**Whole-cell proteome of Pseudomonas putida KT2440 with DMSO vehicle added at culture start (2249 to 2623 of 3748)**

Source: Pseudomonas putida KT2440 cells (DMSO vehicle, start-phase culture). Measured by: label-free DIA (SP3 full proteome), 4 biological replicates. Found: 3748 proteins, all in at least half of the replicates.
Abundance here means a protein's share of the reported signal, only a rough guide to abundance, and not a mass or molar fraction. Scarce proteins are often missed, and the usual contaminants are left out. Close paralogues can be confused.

Superoxide dismutase (sodA): 46 ppm; Tetrameric acyl-CoA thioesterase (PP_5198): 46 ppm; DUF2797 domain-containing protein (PP_2016): 46 ppm; Abasic site processing protein (PP_2941): 46 ppm; DUF306 domain-containing protein (PP_1647): 46 ppm; CN hydrolase domain-containing protein (PP_2005): 46 ppm; Amino acid ABC transporter, periplasmic amino acid-binding protein (PP_4748): 46 ppm; YbhB/YbcL family Raf kinase inhibitor-like protein (PP_3081): 46 ppm; Carboxylesterase 2 (estB): 46 ppm; Protein-glutamate methylesterase/protein-glutamine glutaminase of group 3 operon (cheB3): 46 ppm; Probable biofilm formation methyltransferase WspC (wspC): 46 ppm; histidine kinase (gacS): 45 ppm; Short-chain dehydrogenase (PP_3926): 45 ppm; LysR family transcriptional regulator (PP_1120): 45 ppm; Colicin-E7 immunity protein (imm): 45 ppm.
Uncharacterized protein (PP_1938): 45 ppm; 3-beta hydroxysteroid dehydrogenase/isomerase family protein (PP_0918): 45 ppm; Enzyme subunit involved in allo-isoleucine metabolism (PP_5632): 45 ppm; Uncharacterized ABC transporter ATP-binding protein HI_1051 (PP_2628): 45 ppm; NYN domain-containing protein (PP_4769): 45 ppm; Hydrolase or acyltransferase (PP_0408): 45 ppm; Sigma-54 dependent transcriptional regulator (PP_0051): 45 ppm; GntR family transcriptional regulator (PP_2333): 45 ppm; Urocanate hydratase (hutU): 45 ppm; Holocytochrome c synthetase subunit (ccmG): 45 ppm; Histidine-specific outer membrane porin D (opdC): 45 ppm; Small-conductance mechanosensitive channel (PP_5256): 45 ppm; Oxidoreductase, short-chain dehydrogenase/reductase family (PP_2540): 44 ppm; histidine kinase (envZ): 44 ppm; Transcriptional regulator, GntR family (PP_1109): 44 ppm.
Exonuclease (PP_4768): 44 ppm; Flagellum-specific ATP synthase (fliI): 44 ppm; DUF3732 domain-containing protein (PP_4535): 44 ppm; Transcriptional regulator, LysR family (PP_1270): 44 ppm; Two component system AtoC DNA-binding transcriptional activator (atoC): 44 ppm; DUF1820 family protein (PP_4786): 44 ppm; S-adenosylmethionine-dependent methyltransferase domain-containing protein (PP_4306): 44 ppm; L-pipecolate oxidase (amaA): 44 ppm; Acetolactate synthase, large subunit (PP_1394): 44 ppm; Transcriptional regulator, LysR family (PP_5249): 44 ppm; InaA protein (PP_0904): 44 ppm; Hydrolase, alpha/beta fold family (PP_2201): 44 ppm; Nickel ABC transporter periplasmic binding protein (nikA): 44 ppm; Lipoprotein (PP_5480): 44 ppm; Transcriptional regulator PyrR (PP_3238): 44 ppm.
Repressor protein-related protein (PP_3772): 44 ppm; 4-carboxy-2-hydroxymuconate-6-semialdehyde dehydrogenase (ligC): 44 ppm; Aspartate/glutamate leucyltransferase (bpt): 43 ppm; Sensory box protein (PP_1154): 43 ppm; Heat shock protein 15 (hslR): 43 ppm; DUF1795 domain-containing protein (PP_5575): 43 ppm; Imidazolonepropionase (hutI): 43 ppm; Flagellar assembly protein FliH (fliH): 43 ppm; Alkanesulfonate monooxygenase (ssuD): 43 ppm; p-hydroxybenzoate hydroxylase (pobA): 43 ppm; YfiR family protein (PP_4671): 43 ppm; Sel1 repeat family protein (PP_4785): 43 ppm; Protein PilG (pilG): 43 ppm; Type 1 pili subunit CsuA/B protein (PP_2360): 43 ppm; Lipoprotein (PP_3008): 43 ppm.
Transcriptional regulator, AraC family (PP_4508): 43 ppm; Exported protein (PP_5382): 43 ppm; UvrABC system protein C (uvrC): 43 ppm; DUF2867 domain-containing protein (PP_4887): 43 ppm; Glycosyl transferase (PP_2124): 43 ppm; Transcriptional regulator, LysR family (PP_3811): 43 ppm; Sarcosine oxidase subunit delta (soxD): 43 ppm; [Ribosomal protein bS18]-alanine N-acetyltransferase (rimI): 43 ppm; ABC transporter-ATP binding subunit (ybbA): 43 ppm; Thiol:disulfide interchange protein DsbD (dsbD-I): 42 ppm; Regulator of nucleotide diphosphokinase (rnk): 42 ppm; Membrane protease family, stomatin (qmcA): 42 ppm; Transcriptional regulator, LysR family (PP_5300): 42 ppm; Methyl-accepting chemotaxis transducer (PP_1819): 42 ppm; Cytochrome c551 peroxidase (PP_2943): 42 ppm.
PIN domain-containing protein (PP_5401): 42 ppm; Membrane-bound lytic murein transglycosylase A (PP_4971): 42 ppm; Flagellar motor switch protein FliG (fliG): 42 ppm; Uracil-DNA glycosylase (ung): 42 ppm; HPt domain-containing protein (PP_4362): 42 ppm; Transposase (PP_3984): 42 ppm; Isoquinoline 1-oxidoreductase, beta subunit (PP_2478): 42 ppm; Transcriptional regulator, AraC family (PP_1395): 42 ppm; Branched chain amino acid transporter-permease subunit (livM): 42 ppm; NADP-dependent dehydrogenase HI_1430 (PP_0488): 42 ppm; Non-ribosomal peptide synthetase (Subunit of ferribactin synthase) (pvdI): 42 ppm; Alpha/beta hydrolase (PP_4164): 42 ppm; DUF4105 domain-containing protein (PP_0678): 42 ppm; Uncharacterized protein (PP_5633): 42 ppm; Hydantoin racemase (PP_4310): 42 ppm.
tRNA 2-selenouridine synthase (selU): 42 ppm; Sulfur transfer protein complex, TusD subunit (tusD): 42 ppm; AMP-binding domain protein (PP_2795): 41 ppm; Sulfur carrier protein ThiS (PP_5105): 41 ppm; Type 1 pili protein CsuB (PP_2357): 41 ppm; Urease subunit gamma (ureA): 41 ppm; CheW domain protein (PP_1491): 41 ppm; Selenocysteyl-tRNA-specific translation elongation factor (selB): 41 ppm; Porin-encoding protein (pcaP): 41 ppm; Flavin reductase like domain-containing protein (PP_1398): 41 ppm; Transcriptional regulator, LysR family (PP_1028): 41 ppm; NhaP-type Na+(K+)/H+ antiporter (PP_1467): 41 ppm; Short-chain dehydrogenase (PP_0738): 41 ppm; Transposase (PP_3114): 41 ppm; Lysozyme inhibitor LprI N-terminal domain-containing protein (PP_0307): 41 ppm.
Transcriptional regulator, LysR family (PP_3534): 41 ppm; Phosphoglycolate phosphatase (PP_0416): 41 ppm; CoA-transferase family III (PP_0159): 41 ppm; Quinohemoprotein amine dehydrogenase, beta subunit (peaD): 41 ppm; Peptide synthetase (PP_5609): 41 ppm; DUF481 domain-containing protein (PP_1357): 41 ppm; mRNA interferase (chpB): 41 ppm; 5-methyltetrahydropteroyltriglutamate-homocysteine methyltransferase (metE): 41 ppm; Chemotaxis protein CheY (PP_2403): 41 ppm; Transcriptional regulator, LysR family (PP_2865): 41 ppm; ExbD/TolR family protein (PP_1899): 41 ppm; Spermidine/putrescine ABC transporter-permease subunit (spuH): 41 ppm; LexA repressor 2 (lexA2): 41 ppm; Hydrogenobyrinate a,c-diamide synthase (cobB): 40 ppm; DNA primase (dnaG): 40 ppm.
Phosphonates import ATP-binding protein PhnC (phnC): 40 ppm; DUF2059 domain-containing protein (PP_5160): 40 ppm; Transcriptional regulator, Cro/CI family (HigA antitoxin like) (PP_1198): 40 ppm; Cytochrome c-type biogenesis protein (ccmH): 40 ppm; 3-methyl-adenine DNA glycosylase I (tag): 40 ppm; CrfX protein (PP_2086): 40 ppm; Uncharacterized protein (PP_3898): 40 ppm; histidine kinase (PP_3420): 40 ppm; Transcriptional regulator, Cro/CI family (PP_2245): 40 ppm; Tetraacyldisaccharide 4'-kinase (lpxK): 40 ppm; Uncharacterized protein (PP_3536): 40 ppm; tRNA-uridine aminocarboxypropyltransferase (PP_4520): 40 ppm; Metal-sensitive transcriptional regulator, MerR family (PP_0585): 40 ppm; Sialidase domain-containing protein (PP_3852): 40 ppm; Osmoprotectant NAGGN system M42 family peptidase (PP_1748): 40 ppm.
Uncharacterized protein (PP_3428): 40 ppm; Glycosyl transferase, group 2 family protein (PP_1792): 40 ppm; YheO domain-containing protein (PP_3192): 40 ppm; histidine kinase (PP_3430): 40 ppm; Endonuclease/exonuclease/phosphatase domain-containing protein (ybhP-II): 40 ppm; Lysine 2-monooxygenase (davB): 40 ppm; Lipoprotein (PP_2191): 39 ppm; Integral membrane-like protein (PP_0050): 39 ppm; MFS transporter (PP_4582): 39 ppm; D-lysine oxidase (amaD): 39 ppm; Transcriptional regulator (Cro/CI family) (PP_3125): 39 ppm; dTTP/UTP pyrophosphatase (maf-1): 39 ppm; Co-chaperone protein HscB homolog (hscB): 39 ppm; Hydrolase, alpha/beta fold family (PP_4540): 39 ppm; Oxepin-CoA hydrolase/3-oxo-5,6-dehydrosuberyl-CoA semialdehyde dehydrogenase (paaZ): 39 ppm.
PasA protein (PP_2140): 39 ppm; Tellurite resistance TerB family protein (PP_1487): 39 ppm; Lipoprotein (PP_4319): 39 ppm; Precorrin-6Y C(5,15)-methyltransferase (cobL): 39 ppm; Ditrans,polycis-undecaprenyl-diphosphate synthase ((2E,6E)-farnesyl-diphosphate specific) (uppS): 39 ppm; Urease accessory protein UreD (ureD): 39 ppm; Sensor protein QseC (PP_2714): 39 ppm; histidine kinase (PP_1695): 39 ppm; NAD+-dependent succinate semialdehyde dehydrogenase (sad-II): 39 ppm; DNA repair ATPase (PP_2298): 39 ppm; Uncharacterized protein (PP_5677): 39 ppm; Helix-turn-helix domain-containing protein (PP_4957): 39 ppm; Modulator of drug activity B (mdaB): 39 ppm; PqqA binding protein 1 (pqqD1): 38 ppm; Malonyl-[acyl-carrier protein] O-methyltransferase (bioC): 38 ppm.
HD domain protein (PP_2524): 38 ppm; Uncharacterized protein (PP_1881): 38 ppm; RND efflux transporter (PP_1517): 38 ppm; Metalloprotease, insulinase family (PP_0144): 38 ppm; Dipeptidase (pvdM): 38 ppm; Histidine / lysine / arginine / ornithine ABC transporter-permease subunit (hisM): 38 ppm; Cytochrome c-type protein (PP_3823): 38 ppm; Sulphate transporter (PP_4112): 38 ppm; Primosomal protein N' (priA): 38 ppm; histidine kinase (kinB): 38 ppm; Polyamine ABC transporter, periplasmic polyamine-binding protein (PP_3814): 38 ppm; tRNA 5-methylaminomethyl-2-thiouridine biosynthesis bifunctional protein MnmC (mnmC): 38 ppm; Transcriptional regulator, GntR family (PP_2542): 38 ppm; Sulfur carrier protein FdhD (fdhD): 38 ppm; Cadmium translocating P-type ATPase (cadA-III): 38 ppm.
Uncharacterized protein (PP_2294): 38 ppm; Transcriptional regulator, AraC family (PP_3753): 38 ppm; Amino acid ABC transporter-membrane subunit (yhdY): 38 ppm; Choline betaine-binding protein (PP_0076): 38 ppm; Patatin-like phospholipase family protein (PP_2344): 38 ppm; Translocation/assembly module TamB (PP_2893): 38 ppm; Amino acid ABC transporter, permease protein (PP_0280): 38 ppm; 2-oxoadipate dioxygenase/decarboxylase (hglS): 38 ppm; Lipoprotein (PP_1115): 38 ppm; Trehalose synthase A (treSA): 38 ppm; Transcriptional regulator, AraC family (PP_2960): 38 ppm; ATP-dependent DNA helicase DinG (dinG): 38 ppm; Phytase-like protein (PP_4914): 38 ppm; tRNA threonylcarbamoyladenosine biosynthesis protein TsaB (tsaB): 38 ppm; HTH-type transcriptional regulatory protein TyrR (phhR): 37 ppm.
Type VI secretion system baseplate subunit TssF (PP_3097): 37 ppm; Acyl-CoA dehydrogenase family protein (PP_3554): 37 ppm; Putative methyltransferase Cher3 (cheR3): 37 ppm; Type VI secretion system baseplate subunit TssK (PP_3093): 37 ppm; Outer membrane ferric siderophore receptor (PP_0861): 37 ppm; ABM domain-containing protein (PP_2481): 37 ppm; Biopolymer transport protein ExbB (exbB): 37 ppm; Uncharacterized protein (PP_1825): 37 ppm; Uncharacterized protein (PP_1662): 37 ppm; tRNA 2-(methylsulfanyl)-N(6)-isopentenyladenosine(37) hydroxylase (miaE): 37 ppm; 3',5'-cyclic-nucleotide phosphodiesterase (pde): 37 ppm; Major facilitator family transporter (PP_0057): 37 ppm; histidine kinase (PP_0264): 37 ppm; ATPase AAA-type core domain-containing protein (PP_2525): 37 ppm; DNA polymerase III subunit delta' (holB): 37 ppm.
Mce/MlaD domain-containing protein (PP_0140): 37 ppm; Acyl-CoA thioesterase I/protease I/lysophospholipase L1 (tesA): 37 ppm; ATP-dependent DNA helicase Rep (rep): 37 ppm; Sugar fermentation stimulation protein homolog (sfsA): 37 ppm; Transcriptional regulator, GntR family (PP_4345): 37 ppm; histidine kinase (PP_2348): 37 ppm; TIGR02449 family protein (PP_5721): 37 ppm; AraC-family transcriptional regulator (gbdR): 37 ppm; BNR domain protein (PP_2018): 37 ppm; Metal ion transporter (PP_5322): 37 ppm; Calcineurin-like phosphoesterase domain-containing protein (PP_2013): 37 ppm; Enzyme (PP_0565): 37 ppm; Aldose sugar dehydrogenase (yliI): 37 ppm; HTH tetR-type domain-containing protein (PP_1941): 36 ppm; Ribose ABC transporter-ATP-binding subunit (rbsA-I): 36 ppm.
Protocatechuate 3,4-dioxygenase beta chain (pcaH): 36 ppm; Ribosomal RNA large subunit methyltransferase M (rlmM): 36 ppm; CENP-V/GFA domain-containing protein (PP_0148): 36 ppm; RecBCD enzyme subunit RecD (recD): 36 ppm; Plasmid stabilization protein (PP_2500): 36 ppm; Phosphate transport system permease protein (PP_5328): 36 ppm; Multidrug efflux MFS membrane fusion protein (PP_1272): 36 ppm; DNA-binding response regulator (PP_1181): 36 ppm; Glutamyl-Q tRNA(Asp) synthetase (gluQ): 36 ppm; Riboflavin synthase (ribC): 36 ppm; NAD(FAD)-utilizing dehydrogenase (PP_4765): 36 ppm; Transcriptional regulator, Cro/CI family (PP_0497): 36 ppm; DUF1654 domain-containing protein (PP_3901): 36 ppm; RNA pyrophosphohydrolase (rppH): 36 ppm; ABC transporter, ATP-binding protein (PP_0141): 36 ppm.
Histidine ammonia-lyase (hutH): 36 ppm; Transcriptional regulator, GntR family (PP_2642): 36 ppm; CBS domain protein (PP_1459): 36 ppm; Transcriptional regulator, GntR family (PP_0486): 36 ppm; DNA polymerase III subunit chi (PP_0978): 36 ppm; Lipoprotein (PP_1146): 36 ppm; Ribonuclease P protein component (rnpA): 36 ppm; Ring-cleaving dioxygenase (PP_2568): 35 ppm; N-formylglutamate deformylase (hutG): 35 ppm; ATP-dependent protease La domain protein (PP_4814): 35 ppm; Phosphinothricin N-acetyltransferase (PP_1924): 35 ppm; Lipoprotein (PP_3014): 35 ppm; Cobyric acid synthase (cobQ): 35 ppm; Glutathione-dependent thiol reductase (yffB): 35 ppm; 1-acyl-sn-glycerol-3-phosphate acyltransferase (plsC): 35 ppm.
K(+)/H(+) antiporter subunit D (mrpD): 35 ppm; Transcriptional regulator, LuxR family (PP_0767): 35 ppm; Transposase (PP_3498): 35 ppm; Iron ABC transporter, permease protein (PP_4882): 35 ppm; ABC transporter, ATP-binding protein (PP_1760): 35 ppm; Molybdate transport regulator (modR): 35 ppm; Sensory box protein (PP_4629): 35 ppm; Transcriptional regulator (PP_0079): 35 ppm; Leucyl/phenylalanyl-tRNA--protein transferase (aat): 35 ppm; Ribonuclease HI (rnhA): 35 ppm; 47 kDa protein (PP_5361): 35 ppm; Opine ABC transporter, periplasmic binding protein (PP_4458): 35 ppm; Peptidase, M23/M37 family (PP_1026): 35 ppm; Sensory box protein (PP_4405): 35 ppm; Peroxiredoxin (PP_2938): 35 ppm.
HtrA suppressor protein sohA (PP_1268): 35 ppm; Transcriptional regulator (PP_3539): 35 ppm; Translocation and assembly module subunit TamA (PP_2892): 35 ppm; DNA ligase (ATP) (ligD): 35 ppm; Protein PilJ (pilJ): 35 ppm; Molybdenum cofactor guanylyltransferase (mobA): 35 ppm; Amino acid ABC transporter, periplasmic amino acid-binding protein (PP_0657): 35 ppm; Outer membrane siderophore receptor (PP_4137): 35 ppm; HTH-type transcriptional regulator nfxB (nfxB): 35 ppm; Serine/threonine protein phosphatase (PP_3020): 35 ppm; Sulfate transporter CysZ (cysZ): 34 ppm; Sporulation domain-containing protein (PP_0439): 34 ppm; Urease subunit beta (ureB): 34 ppm; Sensory box protein (PP_2258): 34 ppm; Acyltransferase (PP_0332): 34 ppm.
serine O-acetyltransferase (PP_1110): 34 ppm; Flagellar protein FliL (PP_5209): 34 ppm; Multidrug efflux RND membrane fusion protein (PP_3455): 34 ppm; Uncharacterized protein (PP_1795): 34 ppm; Phenylacetate-coenzyme A ligase (paaK): 34 ppm; Uncharacterized protein (PP_5645): 34 ppm; D-ribose ABC transporter-permease subunit (rbsC): 34 ppm; ArsR family transcriptional regulator (PP_5592): 34 ppm; Glutathionyl-hydroquinone reductase (gqr): 34 ppm; Lipoprotein (PP_1204): 34 ppm; Transcriptional regulator, LysR family (PP_2390): 34 ppm; RNA polymerase sigma factor SigX (PP_2088): 34 ppm; Phosphoglycerate mutase (PP_3923): 34 ppm; cysteine desulfurase (iscS-II): 34 ppm; Transcriptional regulator, RpiR family (PP_3592): 34 ppm.
UPF0270 protein PP_1747 (PP_1747): 34 ppm; L-sorbosone dehydrogenase (PP_3613): 34 ppm; Uncharacterized protein (PP_5685): 34 ppm; Penicillin amidase family protein (PP_5164): 34 ppm; Nickel/cobalt transporter regulator (PP_3928): 34 ppm; Ribosomal RNA large subunit methyltransferase G (rlmG): 33 ppm; Endonuclease/exonuclease/phosphatase domain-containing protein (PP_0128): 33 ppm; Probable septum site-determining protein MinC (minC): 33 ppm; 3-oxoadipate CoA-transferase subunit B (pcaJ): 33 ppm; Solute-binding protein family 3/N-terminal domain-containing protein (PP_4270): 33 ppm; Cobalamin biosynthesis protein CobD (cobD): 33 ppm; Transcriptional regulator, LysR family (PP_1164): 33 ppm; NMN amidohydrolase (pncC): 33 ppm; Nicotinate phosphoribosyltransferase (pncB): 33 ppm; Adenine DNA glycosylase (mutY): 33 ppm.
7-methyl-GTP pyrophosphatase (maf-2): 33 ppm; Transcriptional regulator, AraC family (PP_3640): 33 ppm; Integrase (PP_3677): 33 ppm; Helicase SNF2/RAD54 family (PP_2146): 33 ppm; DNA helicase (recQ): 33 ppm; Methyltransferase domain-containing protein (PP_2927): 33 ppm; Lipoprotein (PP_5470): 33 ppm; DUF1722 domain-containing protein (PP_0741): 33 ppm; Diguanylate cyclase (TpbB): 33 ppm; Cytochrome c family protein (PP_4232): 33 ppm; RecBCD enzyme subunit RecC (recC): 33 ppm; Transcriptional regulator, LysR family (PP_3121): 33 ppm; Ribosomal RNA small subunit methyltransferase C (rsmC): 33 ppm; Transcriptional regulator EmrR (PP_3550): 33 ppm; Cyclopropane-fatty-acyl-phospholipid synthase (cfa): 33 ppm.
TonB-dependent receptor (PP_1446): 33 ppm; Phosphate regulon sensor protein PhoR (phoR): 33 ppm; Multifunctional CCA protein (cca): 33 ppm; Flagellar biosynthesis protein FlgN (PP_4396): 33 ppm; DnaK protein (PP_4849): 32 ppm; Acetyl-CoA hydrolase family protein (PP_5266): 32 ppm; Flagellar basal-body rod protein FlgF (flgF): 32 ppm; HlyD family secretion protein (PP_1976): 32 ppm; Transcriptional regulator, AraC family (PP_5245): 32 ppm; Pseudouridine synthase (rluE): 32 ppm; Prolyl oligopeptidase family protein (PP_0375): 32 ppm; Nickel import ATP-binding protein NikE (nikE): 32 ppm; DUF2937 family protein (PP_4580): 32 ppm; 2-dehydropantoate 2-reductase (PP_4452): 32 ppm; Transcriptional regulator, TetR family (PP_5006): 32 ppm.
Xylose isomerase-like TIM barrel domain-containing protein (PP_2603): 32 ppm; Dehydrocarnitine cleavage enzyme (PP_0303): 32 ppm; Methylthioribose-1-phosphate isomerase (mtnA): 32 ppm; Enterobactin synthase component D (PP_1183): 32 ppm; Ubiquinone biosynthesis accessory factor UbiK (ubiK): 32 ppm; cytochrome-c oxidase (PP_0106): 32 ppm; Flagellar motor protein (PP_4335): 32 ppm; Antibiotic biosynthesis protein (PP_2563): 32 ppm; K(+)/H(+) antiporter subunit A/B (mrpAB): 32 ppm; Transcriptional regulator, LysR family (PP_4467): 32 ppm; Benzoate transport protein (PP_1820): 32 ppm; Probable HTH-type transcriptional regulator TtgR (ttgR): 32 ppm; Mechanosensitive channel of miniconductance (mscMB): 32 ppm; von Willebrand factor type A domain protein (PP_2029): 32 ppm; LysR family transcriptional regulator (PP_2210): 32 ppm.
Phage integrase (PP_2501): 32 ppm; Aminoglycoside phosphotransferase domain-containing protein (PP_3925): 32 ppm; Selenide, water dikinase (selD): 31 ppm; Methyltransferase type 12 (PP_3927): 31 ppm; Methyltransferase (PP_0511): 31 ppm; Sulfonate ABC transporter, ATP-binding protein (PP_3637): 31 ppm; BPL/LPL catalytic domain-containing protein (PP_0423): 31 ppm; Probable chorismate pyruvate-lyase (ubiC): 31 ppm; Transcriptional regulator, LysR family (PP_3170): 31 ppm; Conserved inner membrane protein (yedI): 31 ppm; tRNA pseudouridine synthase A (truA): 31 ppm; Sulfite reductase, flavoprotein component (PP_0860): 31 ppm; Galactarate dehydratase (garD): 31 ppm; Amidase family protein (PP_0613): 31 ppm; Transmembrane protein (PP_2104): 31 ppm.